# TNXB Tenascin XB in Canis lupus [J9PBD8]

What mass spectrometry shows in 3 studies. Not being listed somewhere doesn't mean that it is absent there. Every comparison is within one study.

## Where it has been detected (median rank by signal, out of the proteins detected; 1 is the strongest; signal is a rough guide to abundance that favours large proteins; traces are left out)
  mammary tumor [rank 53 of 2000 (1 study)]
  mammary gland stroma [rank 110 of 160 (1 study)]

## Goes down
  laser-capture microdissected stroma of canine simple mammary carcinoma tissue | cancer-associated stroma vs matched normal stroma | 3.4x (n=14)

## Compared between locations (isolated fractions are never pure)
  pooled cerebrospinal fluid from dogs | SEC fraction 3 vs SEC fraction 4 | 8x lower (n=3)
  pooled cerebrospinal fluid from dogs | SEC fraction 3 vs SEC fraction 5 | 14x lower (n=3)